**Equus caballus RPS3 – Small ribosomal subunit protein uS3**

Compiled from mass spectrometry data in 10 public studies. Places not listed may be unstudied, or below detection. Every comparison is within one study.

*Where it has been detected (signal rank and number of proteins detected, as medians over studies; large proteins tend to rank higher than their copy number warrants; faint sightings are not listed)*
- superficial digital flexor tendon — no. 180 of 4600 (1 study)
- common digital extensor tendon — no. 180 of 3800 (1 study)
- deep digital flexor tendon — no. 190 of 3900 (1 study)
- articular cartilage — no. 180 of 3000 (1 study)
- endometrium — no. 180 of 2000 (1 study)
- dental pulp — no. 150 of 880 (1 study)
- yolk sac fluid — no. 130 of 660 (1 study)
- myofibroblasts — no. 320 of 3200 (1 study)
- synovial fluid — no. 370 of 670 (1 study)
- left atrium — no. 1100 of 2800 (2 studies)
- left ventricle — no. 1100 of 2700 (1 study)
- right atrium — no. 1300 of 3000 (1 study)

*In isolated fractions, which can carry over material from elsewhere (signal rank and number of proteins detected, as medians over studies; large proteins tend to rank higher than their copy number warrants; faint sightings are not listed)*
- superficial digital flexor tendon, interfascicular matrix — no. 70 of 370 (1 study)